**Pyridoxal phosphate homeostasis protein (SAUSA300_1082), Staphylococcus aureus [A0A0H2XHH8]**

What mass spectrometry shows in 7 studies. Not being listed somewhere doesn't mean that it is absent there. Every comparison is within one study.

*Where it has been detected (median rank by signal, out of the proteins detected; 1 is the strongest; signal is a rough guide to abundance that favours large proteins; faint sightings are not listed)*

• cultured cells: no. 730 of 1400 (6 studies, 540 to 870)

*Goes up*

• 500 µM 2,2-dipyridyl (6 h) vs untreated — Staphylococcus aureus USA300 LAC wild-type cells grown in TSB — 1.9x (n=3)
• 6 µM L15 (5 h) vs DMSO — Staphylococcus aureus USA300 Lac (JE2) cells — 2.7x (n=4)
• cefazolin (16 µg/mL) vs untreated — Staphylococcus aureus USA300 JE2 cultures in BHI broth — 1.8x (n=3)
• growth on bovine serum vs growth on BHI — Staphylococcus aureus JE2 (MRSA) cultures grown on agar — 1.5x (n=5)

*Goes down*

• 6 h vs 3 h of growth — secreted proteins from Staphylococcus aureus USA300 LAC cultures grown in TSB — 2x (n=4)

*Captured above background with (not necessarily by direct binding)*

• PL3 probe enrichment vs DMSO, both with Staudinger ligation — probe-labelled proteins enriched from live Staphylococcus aureus USA300 TnpdxS cells — 4x (n=3)
• PL10 probe enrichment vs DMSO — probe-labelled proteins enriched from live Staphylococcus aureus USA300 TnpdxS cells — 54x (n=3)